== TYSND1 (Peroxisomal leader peptide-processing protease), Homo sapiens ==

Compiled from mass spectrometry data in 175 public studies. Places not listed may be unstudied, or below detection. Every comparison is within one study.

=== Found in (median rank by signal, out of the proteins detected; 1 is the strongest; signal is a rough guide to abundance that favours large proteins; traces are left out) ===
- NCI-H660 cells: #2400 of 9500 (1 study)
- OE33 cells: #2300 of 5500 (1 study)
- LNCaP cells: #2600 of 6100 (6 studies, 1600 to 3400)
- SCaBER cells: #2500 of 5400 (1 study)
- Ramos cells: #3000 of 6800 (1 study)
- Flp-In T-REx 293 cells: #3400 of 8300 (1 study)
- germinal vesicle oocytes: #3100 of 6000 (1 study)
- MFM223 and MDA-MB-231 cells: #3300 of 6900 (1 study)
- iPSC-derived cardiac cells: #3300 of 6800 (1 study)
- 2-cell embryo: #3100 of 6100 (1 study)
- PC-3 cells: #3500 of 7500 (5 studies, 2600 to 4700)
- OV231 cells: #3500 of 7200 (1 study)
- CD4+ T cells: #3600 of 7700 (1 study)
- MIA PaCa-2 cells: #3400 of 6500 (4 studies, 3300 to 4500)
- A431 cells: #3800 of 8000 (2 studies, 3400 to 4100)
- T-REx-293 cells: #3600 of 7100 (2 studies, 3200 to 4000)
- Flp-In 293 cells: #3800 of 7700 (1 study)
- HEK293 Flp-In cells: #4000 of 8400 (1 study)
- A549 cells (Homo sapiens with Human adenovirus C serotype 5): #3300 of 5600 (1 study)
- MM.1S cells: #3200 of 5400 (1 study)
- HEK293 cells: #3800 of 7200 (23 studies, middle half 2900 to 4900)
- OECM-1 cells: #3700 of 6700 (1 study)
- MDA-MB-468 cells: #4800 of 11000 (1 study)
- cultured breast cell line: #3900 of 6900 (1 study)
- HEK293T cells: #3900 of 7100 (11 studies, middle half 3300 to 4500)
- BLM cells: #4200 of 7700 (1 study)
- cultured cancer cells: #4400 of 8300 (1 study)
- BT-20 cells: #4300 of 8100 (1 study)
- NCI-H929 cells: #4400 of 8500 (1 study)
- LPS141 cells: #4100 of 6600 (1 study)
- Hs 578T cells: #3700 of 5500 (1 study)
- PEO1 cells: #4000 of 6300 (1 study)
- A549 cells (Homo sapiens with Influenza A virus): #4700 of 8600 (1 study)
- cultured adipocytes: #4000 of 6000 (1 study)
- LNCaP AI cells: #4200 of 6700 (1 study)
- A549 cells: #4500 of 7500 (8 studies, middle half 4100 to 5000)
- N/TERT-1 keratinocytes: #4300 of 6900 (1 study)
- HaCaT cells: #4800 of 8400 (3 studies, 4300 to 6300)
- 22Rv1 cells: #4300 of 6700 (3 studies, 3900 to 4800)
- GP2d cells: #4100 of 6200 (1 study)
- head and neck squamous cell carcinoma tumor: #5100 of 9200 (1 study)
- skin organoid epidermis: #4400 of 7100 (1 study)
- NCI-H2030 cells: #4700 of 7900 (1 study)
- Huh7 cells: #5500 of 11000 (1 study)
- differentiated neural progenitor cells: #4100 of 5900 (1 study)
- MDA-MB-231 cells: #4600 of 7300 (8 studies, middle half 4100 to 4900)
- iPSC-derived cardiomyocytes: #5000 of 8600 (2 studies, 4300 to 5600)
- QBI-293 cells: #4500 of 7000 (1 study)
- T47D cells: #4400 of 6900 (1 study)
- MelJuSo cells: #4400 of 6700 (1 study)
- MEL202 R625G-DEG cells: #4800 of 7900 (1 study)
- BT-549 cells: #4600 of 7000 (1 study)
- A549 cells (Homo sapiens with Simian adenovirus Y25 with Severe acute respiratory syndrome coronavirus 2): #4400 of 6400 (1 study)
- MCF7 cells: #4800 of 7800 (9 studies, middle half 4400 to 5000)
- LM2 cells: #4700 of 7400 (1 study)
- Calu-3 cells: #4800 of 7400 (1 study)
- PANC-1 cells: #4900 of 7800 (1 study)
- HCT116 cells: #5100 of 8500 (2 studies, 4200 to 6100)
- JJN-3 cells: #5100 of 8400 (1 study)
- D283 Med cells: #5500 of 9600 (1 study)
- Huh7 cells (Homo sapiens with MERS coronavirus): #4700 of 6900 (1 study)
- LS180 cells: #5900 of 11000 (1 study)
- Caco-2 cells: #4900 of 7400 (1 study)
- 293T cells: #5000 of 7600 (1 study)
- OVCAR-3 cells: #4900 of 7300 (1 study)
- Caco-2 cells (Homo sapiens with Severe acute respiratory syndrome coronavirus 2): #4900 of 7400 (1 study)
- KYSE-270 cells: #5200 of 8300 (1 study)
- Jurkat cells: #5100 of 7700 (5 studies, 3900 to 6100)
- RKO cells: #4900 of 7300 (1 study)
- OCI-Ly1 cells: #5200 of 7900 (1 study)
- MCF10A cells: #4900 of 7300 (4 studies, 3700 to 6300)
- 293T cells (Homo sapiens with Severe acute respiratory syndrome coronavirus 2): #5100 of 7600 (1 study)
- SK-MEL-28 cells: #6200 of 11000 (1 study)
- Calu-3 cells (Homo sapiens with Severe acute respiratory syndrome coronavirus 2): #5100 of 7400 (1 study)
- valve interstitial cells: #5300 of 7600 (1 study)
- prostate cancer cells: #6000 of 9600 (1 study)
- SNU-C5 cells: #5500 of 8000 (1 study)
- SNU-C5 cells (Homo sapiens with Escherichia coli): #5900 of 9100 (1 study)
- HAP1 cells: #5900 of 9000 (2 studies, 5900 to 6000)
- 1321N1 cells: #6500 of 11000 (1 study)
- HepG2 cells: #5700 of 8200 (1 study)
- lymphoma cell lines: #6400 of 9100 (1 study)

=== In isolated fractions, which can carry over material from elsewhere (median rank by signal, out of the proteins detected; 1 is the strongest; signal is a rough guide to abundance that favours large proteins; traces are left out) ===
- HEK293 cells, mitochondria: #1400 of 7000 (2 studies, 1200 to 1500)

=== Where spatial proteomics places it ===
- peroxisome: U2OS cells, HEK293 cells, SGBS adipocytes, THP-1 cells

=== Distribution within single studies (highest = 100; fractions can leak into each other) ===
- biliary tract cancer cell lines 100, upper aerodigestive tract cancer cell lines 26, prostate cancer cell lines 26, esophagus cancer cell lines 24, down to thyroid cancer cells 7
- SK-BR-3 cells 100, HCC1187 cells 85, BT-549 cells 76, HCC1569 cells 68, down to HCC1937 cells 56
- HCC2157 cells 100, MDA-MB-468 cells 36, HCC1599 cells 33, BT-549 cells 32, down to HCC1937 cells 20
- A3 cells 100, PEER cells 99, 697 cells 81, LC4-1 cells 76, down to COG-LL-394h cells 21
- A431 cells 100, BLM cells 89, NCI-H2030 cells 69, MCF7 cells 56, down to LPS141 cells 19
- fractions of HEK293T cells: SEC61b-positive ER membrane vesicles 100, microsomes 55, whole 25

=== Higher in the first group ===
- Torin vs DMSO — cultured human cells (FamC set) — 1.3x (n=4)
- Torin vs DMSO — cultured human cells (FamB set) — 1.4x (n=4)
- STM METTL3 inhibitor vs DMSO — cultured human cells — 1.4x (n=4)
- auxin-induced UPF1 depletion (18 h) vs DMSO — human HCT116 cells with auxin-inducible degron-tagged UPF1 — 1.7x (n=5)
- auxin-induced UPF1 depletion (24 h) vs DMSO — human HCT116 cells with auxin-inducible degron-tagged UPF1 — 2.1x (n=4)
- PNPLA3-I148M vs wild-type PNPLA3 — human Hep3B hepatoma cells with endogenous PNPLA3 (HiBiT-tagged) — 1.4x (n=8)
- Torin2 (24 h) vs DMSO — human HMC3 microglial cells — 2x (n=3)
- differentiation day 4 (96 h) vs proliferating myoblasts (day -1) — immortalized human KM155C25 skeletal muscle satellite cells — 1.4x (n=3)
- co-culture with neural progenitor cells vs spheroids alone — human MCF-7 breast cancer cells FACS-sorted from 3D spheroids — 1.7x (n=4)
- 3T3-L1A-derived extracellular vesicles (2 µg/ml, 48 h) vs untreated — human MCF-7 breast cancer cells — 2.1x (n=9)
- PLXNB2 siRNA knockdown vs control siRNA, both as clusters — human MDA-MB-231 breast cancer cells — 1.8x (n=3)
- MEK inhibitor (72 h) vs DMSO — human high-grade serous ovarian cancer cells — 4.1x (n=3)
- long-term zinc treatment vs untreated — human PC-3 prostate cancer cells — 1.5x (n=3)
- day 18 vs day 0 of neuronal induction, 2D culture — human ReNcell neural stem cells differentiated into neurons — 1.3x (n=2)
- CTCF degradation by IAA (48 h) vs untreated — human SEM B-cell acute lymphoblastic leukemia cells carrying an auxin-inducible degron on CTCF — 1.9x (n=3)
- rosiglitazone vs DMSO (4 days) — in vitro differentiated human SGBS adipocytes — 1.6x (n=4)
- rosiglitazone vs DMSO (8 days) — in vitro differentiated human SGBS adipocytes — 1.7x (n=3)
- chronic vs acute stimulation at day 8 — in vitro stimulated primary human T cells — 5.2x (n=3)
- 40 nM bis-HTE-dd-cGAMP for 18 h vs untreated — human THP-1 monocytic cells — 3x (n=4)
- 2% DMSO vs N2B27 medium without DMSO — human naive pluripotent stem cells differentiated in 2D culture toward trophectoderm — 1.6x

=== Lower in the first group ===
- CR-1-31-B (10 nM, 36 h) vs DMSO — human A375 melanoma cells — quantified only in A375 DMSO (n=4)
- DZNep vs vehicle, mock-infected — human A549-ACE2 cells — 1.6x (n=4)
- DZNep vs vehicle, SARS-CoV infected — human A549-ACE2 cells — 1.9x (n=4)
- DZNep vs vehicle, SARS-CoV-2 infected — human A549-ACE2 cells — 1.7x (n=4)
- SARS-CoV-2 infection (24 h) vs uninfected — human A549-ACE2 cells — 1.3x (n=2)
- doxycycline-induced EWSR1-FLI1 knockdown vs untreated — human A673 Ewing sarcoma cells with doxycycline-inducible EWSR1-FLI1 shRNA — 3.5x (n=3)
- Toxoplasma gondii infection vs uninfected — cultured human cells — quantified only in uninfected (n=6)
- p62 knockdown vs control shRNA — cultured human cancer cells carrying mutant p53 R273H — 1.9x (n=2)
- FBL knockdown vs scrambled control, 48 h — cultured human cells — 1.3x (n=3)
- FBL knockdown vs scrambled control, 96 h — cultured human cells — 1.3x (n=3)
- polychromatophilic stage vs late basophilic stage — FACS-sorted erythroid cells from in vitro differentiation of human CD34+ hematopoietic stem and progenitor cells — 1.7x (n=4)
- doxycycline-induced EWSR1-FLI1 knockdown vs untreated — human EW-1 Ewing sarcoma cells with doxycycline-inducible EWSR1-FLI1 shRNA — 1.8x (n=3)
- doxycycline-induced EWSR1-ERG knockdown vs untreated — human EW-3 Ewing sarcoma cells with doxycycline-inducible EWSR1-ERG shRNA — 1.7x (n=3)
- COX6B1 knockout vs wild type — human HEK293 cells — 1.5x (n=3)
- chronic heat stress 39 °C for 1 day vs 37 °C, Hsp90α knockout — human HEK293T cells — 2.2x (n=3)
- chronic heat stress 39 °C for 4 days vs 37 °C, Hsp90α knockout — human HEK293T cells — 2x (n=3)
- NCGC-6782 (1 µM, 24 h) vs DMSO — human HT-1080 cells — 1.8x (n=4)
- DMAG-17 (3 days) vs untreated — proliferative early-passage human IMR90 lung fibroblasts — 2.3x (n=3)
- day 1 vs day 0 of neuronal differentiation — H9 human embryonic stem cells differentiating into induced neurons by NGN2 induction — 1.4x (n=2)
- day 2 vs day 0 of neuronal differentiation — H9 human embryonic stem cells differentiating into induced neurons by NGN2 induction — 1.6x (n=2)
- day 4 vs day 0 of neuronal differentiation — H9 human embryonic stem cells differentiating into induced neurons by NGN2 induction — 1.8x (n=2)
- day 6 vs day 0 of neuronal differentiation — H9 human embryonic stem cells differentiating into induced neurons by NGN2 induction — 2.4x (n=2); this study has 3 more such comparisons
- day 7 of neuronal induction vs undifferentiated iPSCs — human iPSC-derived cells carrying doxycycline-inducible NGN2, cultured feeder-free — 4.2x (n=3)
- day 14 of neuronal induction vs undifferentiated iPSCs — human iPSC-derived cells carrying doxycycline-inducible NGN2, cultured feeder-free — 2.9x (n=3)
- day 3 of neuronal differentiation vs undifferentiated iPSCs — human KOLF2.1J iPSCs differentiated into neurons in culture — quantified only in day 0 (n=5)
- day 4 of differentiation vs day 0 iPSCs — human Ff-I01 iPSCs differentiated into hepatocyte-like cells in 2D culture — 2.1x (n=2)
- day 9 of differentiation vs day 0 iPSCs — human Ff-I01 iPSCs differentiated into hepatocyte-like cells in 2D culture — 1.8x (n=3)
- day 11 of differentiation vs day 0 iPSCs — human Ff-I01 iPSCs differentiated into hepatocyte-like cells in 2D culture — 1.8x (n=3)
- day 21 of differentiation vs day 0 iPSCs — human Ff-I01 iPSCs differentiated into hepatocyte-like cells in 2D culture — 2.3x (n=3)
- erdafitinib-resistant vs parental — human JMSU1 bladder cancer cells — 1.6x (n=3)
- E14 (1 µM, 18 h) vs DMSO — human MM.1S multiple myeloma cells — 1.6x (n=4)
- IFN-γ (48 h) vs no IFN-γ, both with negative control siRNA — human NCI-H1944 lung adenocarcinoma cells — 1.3x (n=3)
- compound T (48 h) vs DMSO — human PC3 cells — 1.7x (n=3)
- day 3 vs day 0 of neuronal induction, 2D culture — human ReNcell neural stem cells differentiated into neurons — 1.6x (n=2)
- 10 µM TBBPA vs DMSO (8 days) — in vitro differentiated human SGBS adipocytes — 2.1x (n=4)
- doxycycline-induced EWSR1-FLI1 knockdown vs untreated — human SK-ES-1 Ewing sarcoma cells with doxycycline-inducible EWSR1-FLI1 shRNA — 1.7x (n=3)
- hypoxia vs normoxia, both at pH 6.4 — human SW1222 colorectal cancer cells — 2x (n=3)
- acidic pH 6.4 vs pH 7.4, both in hypoxia — human SW1222 colorectal cancer cells — 1.9x (n=3)
- doxycycline-induced EWSR1-FLI1 knockdown vs untreated — human TC-32 Ewing sarcoma cells with doxycycline-inducible EWSR1-FLI1 shRNA — 1.7x (n=3)
- 1 nM R1881 for 28 h vs DMSO — human VCaP prostate cancer cells after 2 days in hormone-deprived medium — 1.7x (n=3)

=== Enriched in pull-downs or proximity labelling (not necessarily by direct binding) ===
- full-length MKLP2-GFP pull-down vs GFP alone — GFP pull-downs from human cells — quantified only in MKLP2 full-length (n=3)
- eGFP-FAN1 pull-down vs parental cells without GFP-FAN1 — GFP-Trap pull-downs from nuclear-enriched extracts of human HEK293 Flp-In T-REx cells — quantified only in eGFP-FAN1 bait (n=4)
- GlcNAz labeling vs no GlcNAz — GlcNAz click-chemistry pull-downs from human HEK293T cells — 5.6x (n=3)
- with hydroxylamine vs without hydroxylamine — acyl-biotin exchange pull-downs from human HEK293T cells — 3.9x (n=2)
- oligo-pS94-NME1 bait vs pS94-NME1 bait — NME1 pull-downs from human HEK293T cell lysate — quantified only in oligo-pS94-NME1 (n=4, technical repeats)
- oligo-pS94-NME1 bait vs unphosphorylated NME1 bait — NME1 pull-downs from human HEK293T cell lysate — quantified only in oligo-pS94-NME1 (n=4, technical repeats)
- FLAG-USP19 pull-down vs FLAG-MXRA8 pull-down — anti-FLAG pull-downs from human HEK293T cells — 3.4x (n=4)
- EV RNA-tagged pull-down vs control, 3 h co-incubation — RNA-binding protein pull-downs from human Jurkat T cells co-incubated with EVs from RBE cells — 3.9x (n=3)
- EV RNA-tagged pull-down vs control, 5 h co-incubation — RNA-binding protein pull-downs from human Jurkat T cells co-incubated with EVs from RBE cells — 6.2x (n=3)

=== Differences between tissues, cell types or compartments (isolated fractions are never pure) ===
- late vs early endosomes, infected without amphotericin B — Homo sapiens A549 cells — 1.8x lower (n=3)
- membrane/organelle fraction vs cytosol, resting cells — Homo sapiens CD4+ T cells — 2.5x higher (n=3)
- microsomes vs cell lysate — human HEK293T cells expressing cleavable epitope-tagged SEC61b — 2.1x higher (n=3)
- MoVes vs small EVs — extracellular vesicles from human MDA-MB-231 breast cancer cells — 13x higher (n=3)